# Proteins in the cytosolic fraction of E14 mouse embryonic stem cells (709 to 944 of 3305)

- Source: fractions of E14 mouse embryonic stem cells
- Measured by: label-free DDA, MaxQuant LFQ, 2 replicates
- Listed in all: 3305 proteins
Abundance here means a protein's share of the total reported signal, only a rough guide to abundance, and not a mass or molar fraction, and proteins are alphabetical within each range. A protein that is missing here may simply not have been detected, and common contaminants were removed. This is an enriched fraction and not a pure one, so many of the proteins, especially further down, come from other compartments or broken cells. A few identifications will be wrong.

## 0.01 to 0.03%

| gene | protein id | protein | annotated in |
| --- | --- | --- | --- |
| Acaca | Q5SWU9 | Acetyl-CoA carboxylase 1 | cytoplasm and cytosol |
| Acadm | P45952 | Medium-chain specific acyl-CoA dehydrogenase, mitochondrial | mitochondrion |
| Acat2 | Q8CAY6 | Acetyl-CoA acetyltransferase, cytosolic | cytoplasm and cytosol |
| Adk | P55264 | Adenosine kinase | nucleus and cytoplasm |
| Adrm1 | Q9JKV1 | Proteasomal ubiquitin receptor ADRM1 | cytoplasm and nucleus |
| Afg2a | Q3UMC0 | ATPase family gene 2 protein homolog A | cytoplasm and mitochondrion |
| Anxa11 | P97384 | Annexin A11 | cytoplasm and melanosome |
| Anxa2 | P07356 | Annexin A2 | secreted and extracellular space |
| Anxa7 | Q07076 | Annexin A7 |  |
| Ap1b1 | O35643 | AP-1 complex subunit beta-1 | cytoplasmic vesicle and clathrin-coated vesicle membrane |
| Arcn1 | Q5XJY5 | Coatomer subunit delta | cytoplasm and Golgi |
| Arpc1b | Q9WV32 | Actin-related protein 2/3 complex subunit 1B | cytoplasm and cytoskeleton |
| Arpc4 | P59999 | Actin-related protein 2/3 complex subunit 4 | cytoplasm and cytoskeleton |
| Ash2l | Q91X20 | Set1/Ash2 histone methyltransferase complex subunit ASH2 | nucleus |
| Aspscr1 | Q8VBT9 | Tether containing UBX domain for GLUT4 | endomembrane system and endoplasmic reticulum |
| Atp5pd | Q9DCX2 | ATP synthase peripheral stalk subunit d, mitochondrial | mitochondrion |
| Atp5po | Q9DB20 | ATP synthase peripheral stalk subunit OSCP, mitochondrial | mitochondrion |
| Bag6 | Q9Z1R2 | Large proline-rich protein BAG6 | cytoplasm and cytosol |
| Basp1 | Q91XV3 | Brain acid soluble protein 1 | cell membrane and cell projection |
| Birc6 | O88738 | Dual E2 ubiquitin-conjugating enzyme/E3 ubiquitin-protein ligase BIRC6 | Golgi and endosome |
| Bsg | P18572 | Basigin | cell membrane and photoreceptor inner segment |
| Bzw2 | Q91VK1 | eIF5-mimic protein 1 | cytoplasm |
| Calu | O35887 | Calumenin | endoplasmic reticulum and Golgi |
| Capza1 | P47753 | F-actin-capping protein subunit alpha-1 | cytoplasm and cytoskeleton |
| Cat | P24270 | Catalase | peroxisome |
| Cbx1 | P83917 | Chromobox protein homolog 1 | nucleus |
| Cbx3 | P23198 | Chromobox protein homolog 3 | nucleus |
| Cdc42 | P60766 | Cell division control protein 42 homolog | cell membrane and midbody |
| Cdc73 | Q8JZM7 | Parafibromin | nucleus |
| Cdh1 | P09803 | Cadherin-1 | cell junction and adherens junction |
| Cfdp1 | O88271 | Craniofacial development protein 1 | chromosome and centromere |
| Chchd2 | Q9D1L0 | Coiled-coil-helix-coiled-coil-helix domain-containing protein 2 | nucleus and mitochondrion |
| Chd4 | Q6PDQ2 | Chromodomain-helicase-DNA-binding protein 4 | nucleus and cytoplasm |
| Chordc1 | Q9D1P4 | Cysteine and histidine-rich domain-containing protein 1 |  |
| Clic1 | Q9Z1Q5 | Chloride intracellular channel protein 1 | nucleus and cytoplasm |
| Clns1a | Q61189 | Methylosome subunit pICln | cytoplasm and cytosol |
| Clta | O08585 | Clathrin light chain A | cytoplasmic vesicle membrane and membrane |
| Cops2 | P61202 | COP9 signalosome complex subunit 2 | cytoplasm and nucleus |
| Cops3 | O88543 | COP9 signalosome complex subunit 3 | cytoplasm and nucleus |
| Cops5 | O35864 | COP9 signalosome complex subunit 5 | cytoplasm and cytosol |
| Cops6 | O88545 | COP9 signalosome complex subunit 6 | cytoplasm and nucleus |
| Cox4i1 | P19783 | Cytochrome c oxidase subunit 4 isoform 1, mitochondrial | mitochondrion |
| Cpsf6 | Q6NVF9 | Cleavage and polyadenylation specificity factor subunit 6 | nucleus and nucleoplasm |
| Crlf3 | Q9Z2L7 | Cytokine receptor-like factor 3 | cytoplasm |
| Csnk2b | P67871 | Casein kinase II subunit beta | nucleus |
| Cstb | Q62426 | Cystatin-B | cytoplasm |
| Ctnnd1 | P30999 | Catenin delta-1 | cell junction and adherens junction |
| Dazap1 | Q9JII5 | DAZ-associated protein 1 | cytoplasm and nucleus |
| Dbnl | Q62418 | Drebrin-like protein | cytoplasm and cytoskeleton |
| Dcps | Q9DAR7 | m7GpppX diphosphatase | cytoplasm and nucleus |
| Dctn2 | Q99KJ8 | Dynactin subunit 2 | cytoplasm and cytoskeleton |
| Ddx18 | Q8K363 | ATP-dependent RNA helicase DDX18 | nucleus and nucleolus |
| Ddx20 | Q9JJY4 | Probable ATP-dependent RNA helicase DDX20 | cytoplasm and nucleus |
| Diaph1 | O08808 | Protein diaphanous homolog 1 | cell membrane and cell projection |
| Dkc1 | Q9ESX5 | H/ACA ribonucleoprotein complex subunit DKC1 | nucleus and nucleolus |
| Dlat | Q8BMF4 | Dihydrolipoyllysine-residue acetyltransferase component of pyruvate dehydrogenase complex, mitochondrial | mitochondrion |
| Dld | O08749 | Dihydrolipoyl dehydrogenase, mitochondrial | mitochondrion and nucleus |
| Dpysl2 | O08553 | Dihydropyrimidinase-related protein 2 | cytoplasm and cytosol |
| Drg1 | P32233 | Developmentally-regulated GTP-binding protein 1 | nucleus and cytoplasm |
| Dtymk | P97930 | Thymidylate kinase |  |
| Dync1li1 | Q8R1Q8 | Cytoplasmic dynein 1 light intermediate chain 1 | cytoplasm and chromosome |
| Edf1 | Q9JMG1 | Endothelial differentiation-related factor 1 | cytoplasm and nucleus |
| Eif2b5 | Q8CHW4 | Translation initiation factor eIF2B subunit epsilon | cytoplasm and cytosol |
| Elp2 | Q91WG4 | Elongator complex protein 2 | cytoplasm and nucleus |
| Emc8 | O70378 | ER membrane protein complex subunit 8 | endoplasmic reticulum |
| Epb41l2 | O70318 | Band 4.1-like protein 2 | cytoplasm and cytoskeleton |
| Erh | P84089 | Enhancer of rudimentary homolog | nucleus |
| Esd | Q9R0P3 | S-formylglutathione hydrolase | cytoplasm and cytoplasmic vesicle |
| Ewsr1 | Q61545 | RNA-binding protein EWS | nucleus and cytoplasm |
| Fam169a | Q5XG69 | Soluble lamin-associated protein of 75 kDa | nucleus |
| Fermt2 | Q8CIB5 | Fermitin family homolog 2 | cytoplasm and cell cortex |
| Fxr2 | Q9WVR4 | RNA-binding protein FXR2 | cytoplasm and cytoplasmic ribonucleoprotein granule |
| G6pdx | Q00612 | Glucose-6-phosphate 1-dehydrogenase X | cytoplasm and cytosol |
| Gps1 | Q99LD4 | COP9 signalosome complex subunit 1 | cytoplasm and nucleus |
| Grb2 | Q60631 | Growth factor receptor-bound protein 2 | nucleus and cytoplasm |
| Grwd1 | Q810D6 | Glutamate-rich WD repeat-containing protein 1 | nucleus and nucleolus |
| Gsr | P47791 | Glutathione reductase, mitochondrial | mitochondrion and cytoplasm |
| Gstm1 | P10649 | Glutathione S-transferase Mu 1 | cytoplasm |
| H1-2 | P15864 | Histone H1.2 | nucleus and chromosome |
| Hadha | Q8BMS1 | Trifunctional enzyme subunit alpha, mitochondrial | mitochondrion |
| Hmmr | Q00547 | Hyaluronan mediated motility receptor | cell surface and cytoplasm |
| Hmox1 | P14901 | Heme oxygenase 1 | endoplasmic reticulum |
| Hnrnpll | Q921F4 | Heterogeneous nuclear ribonucleoprotein L-like |  |
| Hnrnpul2 | Q00PI9 | Heterogeneous nuclear ribonucleoprotein U-like protein 2 | nucleus |
| Idh2 | P54071 | Isocitrate dehydrogenase [NADP], mitochondrial | mitochondrion |
| Idh3g | P70404 | Isocitrate dehydrogenase [NAD] subunit gamma 1, mitochondrial | mitochondrion |
| Idi1 | P58044 | Isopentenyl-diphosphate Delta-isomerase 1 | peroxisome |
| Ipo4 | Q8VI75 | Importin-4 | cytoplasm and nucleus |
| Ipo9 | Q91YE6 | Importin-9 | cytoplasm and nucleus |
| Itgb1 | P09055 | Integrin beta-1 | cell membrane and cell projection |
| Jpt1 | P97825 | Jupiter microtubule associated homolog 1 | nucleus and cytoplasm |
| Jup | Q02257 | Junction plakoglobin | cell junction and adherens junction |
| Kif11 | Q6P9P6 | Kinesin-like protein KIF11 | cytoplasm and cytoskeleton |
| Ktn1 | Q61595 | Kinectin | endoplasmic reticulum |
| Lamc1 | P02468 | Laminin subunit gamma-1 | secreted and extracellular space |
| Lonp1 | Q8CGK3 | Lon protease homolog, mitochondrial | mitochondrion |
| Lrpap1 | P55302 | Alpha-2-macroglobulin receptor-associated protein | rough endoplasmic reticulum lumen and endoplasmic reticulum |
| Lrrc47 | Q505F5 | Leucine-rich repeat-containing protein 47 |  |
| Luc7l | Q9CYI4 | Putative RNA-binding protein Luc7-like 1 |  |
| Magoh/Magohb | P61327 | Protein mago nashi homolog | nucleus and cytoplasm |
| Marcksl1 | P28667 | MARCKS-related protein | cytoplasm and cytoskeleton |
| Metap1 | Q8BP48 | Methionine aminopeptidase 1 | cytoplasm |
| Mettl16 | Q9CQG2 | RNA N(6)-adenosine-methyltransferase METTL16 | nucleus and cytoplasm |
| Mvp | Q9EQK5 | Major vault protein | cytoplasm and nucleus |
| Myef2 | Q8C854 | Myelin expression factor 2 | nucleus |
| Myg1 | Q9JK81 | MYG1 exonuclease | nucleus and nucleoplasm |
| Myh10 | Q61879 | Myosin-10 | cell projection and lamellipodium |
| Myl6 | Q60605 | Myosin light polypeptide 6 |  |
| Naa25 | Q8BWZ3 | N-alpha-acetyltransferase 25, NatB auxiliary subunit | cytoplasm |
| Naa50 | Q6PGB6 | N-alpha-acetyltransferase 50 | cytoplasm and nucleus |
| Nans | Q99J77 | N-acetylneuraminate-9-phosphate synthase | cytoplasm |
| Nap1l4 | Q78ZA7 | Nucleosome assembly protein 1-like 4 | nucleus and cytoplasm |
| Ncbp1 | Q3UYV9 | Nuclear cap-binding protein subunit 1 | nucleus and cytoplasm |
| Nipsnap1 | O55125 | Protein NipSnap homolog 1 | mitochondrion |
| Nle1 | Q8VEJ4 | Notchless protein homolog 1 | nucleus and nucleolus |
| Nop2 | Q922K7 | 28S rRNA (cytosine-C(5))-methyltransferase | nucleus and nucleolus |
| Nop58 | Q6DFW4 | Nucleolar protein 58 | nucleus and nucleolus |
| Npm3 | Q9CPP0 | Nucleoplasmin-3 | nucleus and nucleolus |
| Nrdc | Q8BHG1 | Nardilysin | mitochondrion and cell projection |
| Nucks1 | Q80XU3 | Nuclear ubiquitous casein and cyclin-dependent kinase substrate 1 | nucleus and chromosome |
| Nudt21 | Q9CQF3 | Cleavage and polyadenylation specificity factor subunit 5 | nucleus and cytoplasm |
| Nufip2 | Q5F2E7 | FMR1-interacting protein NUFIP2 | nucleus and cytoplasm |
| Nup133 | Q8R0G9 | Nuclear pore complex protein Nup133 | nucleus and nuclear pore complex |
| Nup155 | Q99P88 | Nuclear pore complex protein Nup155 | nucleus and nuclear pore complex |
| Nup85 | Q8R480 | Nuclear pore complex protein Nup85 | nucleus and nuclear pore complex |
| Nup98 | Q6PFD9 | Nuclear pore complex protein Nup98-Nup96 | nucleus and nuclear pore complex |
| Oat | P29758 | Ornithine aminotransferase, mitochondrial | mitochondrion |
| Ogdh | Q60597 | 2-oxoglutarate dehydrogenase complex component E1 | mitochondrion and nucleus |
| Pabpn1 | Q8CCS6 | Polyadenylate-binding protein 2 | cytoplasm and nucleus |
| Pacsin2 | Q9WVE8 | Protein kinase C and casein kinase substrate in neurons protein 2 | cytoplasm and cytoskeleton |
| Paf1 | Q8K2T8 | RNA polymerase II-associated factor 1 homolog | nucleus |
| Pafah1b1 | P63005 | Platelet-activating factor acetylhydrolase IB subunit beta | cytoplasm and cytoskeleton |
| Pak2 | Q8CIN4 | Serine/threonine-protein kinase PAK 2 | cytoplasm and nucleus |
| Pbdc1 | Q9D0B6 | Protein PBDC1 |  |
| Pdcd11 | Q6NS46 | Protein RRP5 homolog | nucleus and nucleolus |
| Pes1 | Q9EQ61 | Pescadillo homolog | nucleus and nucleolus |
| Pfdn2 | O70591 | Prefoldin subunit 2 | nucleus and cytoplasm |
| Pfdn5 | Q9WU28 | Prefoldin subunit 5 | nucleus |
| Pgls | Q9CQ60 | 6-phosphogluconolactonase | cytoplasm |
| Pin1 | Q9QUR7 | Peptidyl-prolyl cis-trans isomerase NIMA-interacting 1 | nucleus and cytoplasm |
| Plrg1 | Q922V4 | Pleiotropic regulator 1 | nucleus |
| Pls3 | Q99K51 | Plastin-3 | cytoplasm |
| Polr1c | P52432 | DNA-directed RNA polymerases I and III subunit RPAC1 | nucleus and cytoplasm |
| Polr2b | Q8CFI7 | DNA-directed RNA polymerase II subunit RPB2 | nucleus |
| Polr2h | Q923G2 | DNA-directed RNA polymerases I, II, and III subunit RPABC3 | nucleus and nucleolus |
| Ppp1r7 | Q3UM45 | Protein phosphatase 1 regulatory subunit 7 | nucleus |
| Ppp2r1b | Q7TNP2 | Serine/threonine-protein phosphatase 2A 65 kDa regulatory subunit A beta isoform |  |
| Ppp4r3a | Q6P2K6 | Serine/threonine-protein phosphatase 4 regulatory subunit 3A | cytoplasm and cytoskeleton |
| Ppp5c | Q60676 | Serine/threonine-protein phosphatase 5 | nucleus and cytoplasm |
| Ppp6r3 | Q922D4 | Serine/threonine-protein phosphatase 6 regulatory subunit 3 | cytoplasm and nucleus |
| Prkcsh | O08795 | Glucosidase 2 subunit beta | endoplasmic reticulum |
| Prpf3 | Q922U1 | U4/U6 small nuclear ribonucleoprotein Prp3 | nucleus |
| Prpf4 | Q9DAW6 | U4/U6 small nuclear ribonucleoprotein Prp4 | nucleus |
| Prpsap1 | Q9D0M1 | Phosphoribosyl pyrophosphate synthase-associated protein 1 |  |
| Psap | Q61207 | Prosaposin | secreted and lysosome |
| Psme1 | P97371 | Proteasome activator complex subunit 1 |  |
| Psph | Q99LS3 | Phosphoserine phosphatase | cytoplasm and cytosol |
| Pycr2 | Q922Q4 | Pyrroline-5-carboxylate reductase 2 | cytoplasm and mitochondrion |
| Pym1 | Q8CHP5 | Partner of Y14 and mago | cytoplasm and nucleus |
| Qdpr | Q8BVI4 | Dihydropteridine reductase |  |
| Rab2a | P53994 | Ras-related protein Rab-2A | endoplasmic reticulum and melanosome |
| Rab5c | P35278 | Ras-related protein Rab-5C | cell membrane and early endosome membrane |
| Rap1b | Q99JI6 | Ras-related protein Rap-1b | cell membrane and cytoplasm |
| Rbm14 | Q8C2Q3 | RNA-binding protein 14 | nucleus and nucleolus |
| Rbm25 | B2RY56 | RNA-binding protein 25 | nucleus and cytoplasm |
| Rbm3 | O89086 | RNA-binding protein 3 | nucleus and cytoplasm |
| Rbm39 | Q8VH51 | RNA-binding protein 39 | nucleus |
| Rbm8a | Q9CWZ3 | RNA-binding protein 8A | nucleus and cytoplasm |
| Rbmxl1 | Q91VM5 | RNA binding motif protein, X-linked-like-1 | nucleus |
| Rdx | P26043 | Radixin | cell membrane and cytoplasm |
| Rfc4 | Q99J62 | Replication factor C subunit 4 | nucleus |
| Rnmt | Q9D0L8 | mRNA cap guanine-N(7) methyltransferase | nucleus |
| Rpa2 | Q62193 | Replication protein A 32 kDa subunit | nucleus and pml body |
| Rpl22l1 | Q9D7S7 | Ribosomal protein eL22-like 1 |  |
| Rpl36 | P47964 | Large ribosomal subunit protein eL36 | cytoplasm and cytosol |
| Rpn2 | Q9DBG6 | Dolichyl-diphosphooligosaccharide--protein glycosyltransferase subunit 2 | endoplasmic reticulum |
| Rps27l | Q6ZWY3 | Small ribosomal subunit protein eS27-like |  |
| Rps29 | P62274 | Small ribosomal subunit protein uS14 | cytoplasm and cytosol |
| Rps6ka1 | P18653 | Ribosomal protein S6 kinase alpha-1 | nucleus and cytoplasm |
| Rrbp1 | Q99PL5 | Ribosome-binding protein 1 | endoplasmic reticulum |
| RTRAF | Q9CQE8 | RNA transcription, translation and transport factor protein | nucleus and cytoplasm |
| Safb | D3YXK2 | Scaffold attachment factor B1 | nucleus |
| Sarnp | Q9D1J3 | SAP domain-containing ribonucleoprotein | nucleus |
| Sart3 | Q9JLI8 | Spliceosome associated factor 3, U4/U6 recycling protein | nucleus and nucleoplasm |
| Sbds | P70122 | Ribosome maturation protein SBDS | cytoplasm and nucleus |
| Scpep1 | Q920A5 | Retinoid-inducible serine carboxypeptidase | secreted |
| Sec31a | Q3UPL0 | Protein transport protein Sec31A | cytoplasm and cytoplasmic vesicle |
| Septin9 | Q80UG5 | Septin-9 | cytoplasm and cytoskeleton |
| Sin3a | Q60520 | Paired amphipathic helix protein Sin3a | nucleus and nucleolus |
| Smarcad1 | Q04692 | SWI/SNF-related matrix-associated actin-dependent regulator of chromatin subfamily A containing DEAD/H box 1 | nucleus and chromosome |
| Smc1a | Q9CU62 | Structural maintenance of chromosomes protein 1A | nucleus and chromosome |
| Sms | P97355 | Spermine synthase |  |
| Snrpa | Q62189 | U1 small nuclear ribonucleoprotein A | nucleus |
| Snrpb | P27048 | Small nuclear ribonucleoprotein-associated protein B | cytoplasm and cytosol |
| Snu13 | Q9D0T1 | NHP2-like protein 1 | nucleus and nucleolus |
| Snx2 | Q9CWK8 | Sorting nexin-2 | early endosome membrane and cell projection |
| Snx5 | Q9D8U8 | Sorting nexin-5 | endosome and early endosome |
| Sod2 | P09671 | Superoxide dismutase [Mn], mitochondrial | mitochondrion |
| Spr | Q64105 | Sepiapterin reductase | cytoplasm |
| Srp68 | Q8BMA6 | Signal recognition particle subunit SRP68 | cytoplasm and nucleus |
| Srpk1 | O70551 | SRSF protein kinase 1 | cytoplasm and nucleus |
| Srsf2 | Q62093 | Serine/arginine-rich splicing factor 2 | nucleus and nucleoplasm |
| Srsf7 | Q8BL97 | Serine/arginine-rich splicing factor 7 | nucleus and cytoplasm |
| Sucla2 | Q9Z2I9 | Succinate--CoA ligase [ADP-forming] subunit beta, mitochondrial | mitochondrion |
| Suclg1 | Q9WUM5 | Succinate--CoA ligase [ADP/GDP-forming] subunit alpha, mitochondrial | mitochondrion |
| Suclg2 | Q9Z2I8 | Succinate--CoA ligase [GDP-forming] subunit beta, mitochondrial | mitochondrion |
| Tcerg1 | Q8CGF7 | Transcription elongation regulator 1 | nucleus |
| Tex10 | Q3URQ0 | Testis-expressed protein 10 | nucleus and nucleolus |
| Thumpd1 | Q99J36 | THUMP domain-containing protein 1 |  |
| Tmpo | Q61033 | Lamina-associated polypeptide 2, isoforms alpha/zeta | nucleus and chromosome |
| Tp53bp1 | P70399 | TP53-binding protein 1 | nucleus and chromosome |
| Tpd52l2 | Q9CYZ2 | Tumor protein D54 |  |
| Tpm4 | Q6IRU2 | Tropomyosin alpha-4 chain | cytoplasm and cytoskeleton |
| Tsr1 | Q5SWD9 | Pre-rRNA-processing protein TSR1 homolog | nucleus and nucleolus |
| Ttll12 | Q3UDE2 | Tubulin--tyrosine ligase-like protein 12 | cytoplasm and midbody |
| Ttn | A2ASS6 | Titin | cytoplasm and nucleus |
| Twf2 | Q9Z0P5 | Twinfilin-2 | cytoplasm and cytoskeleton |
| Txndc17 | Q9CQM5 | Thioredoxin domain-containing protein 17 | cytoplasm |
| Txndc5 | Q91W90 | Thioredoxin domain-containing protein 5 | endoplasmic reticulum |
| U2af1 | Q9D883 | Splicing factor U2AF 35 kDa subunit | nucleus |
| Uba6 | Q8C7R4 | Ubiquitin-like modifier-activating enzyme 6 |  |
| Ubap2 | Q91VX2 | Ubiquitin-associated protein 2 | nucleus and chromosome |
| Ubap2l | Q80X50 | Ubiquitin-associated protein 2-like | nucleus and chromosome |
| Ubr4 | A2AN08 | E3 ubiquitin-protein ligase UBR4 | cytoplasm and cytoskeleton |
| Uqcrc1 | Q9CZ13 | Cytochrome b-c1 complex subunit 1, mitochondrial | mitochondrion |
| Uqcrc2 | Q9DB77 | Cytochrome b-c1 complex subunit 2, mitochondrial | mitochondrion |
| Usp15 | Q8R5H1 | Ubiquitin carboxyl-terminal hydrolase 15 | cytoplasm and nucleus |
| Vat1 | Q62465 | Synaptic vesicle membrane protein VAT-1 homolog | cytoplasm and mitochondrion |
| Vbp1 | P61759 | Prefoldin subunit 3 | cytoplasm and nucleus |
| Wdr18 | Q4VBE8 | WD repeat-containing protein 18 | nucleus and nucleolus |
| Wdr5 | P61965 | WD repeat-containing protein 5 | nucleus |
| Xpo5 | Q924C1 | Exportin-5 | nucleus and cytoplasm |
| Xpo7 | Q9EPK7 | Exportin-7 | cytoplasm and nucleus |
| Xpot | Q9CRT8 | Exportin-T | nucleus and cytoplasm |
| Xrcc6 | P23475 | X-ray repair cross-complementing protein 6 | nucleus and chromosome |
| Xrn2 | Q9DBR1 | 5'-3' exoribonuclease 2 | nucleus and nucleolus |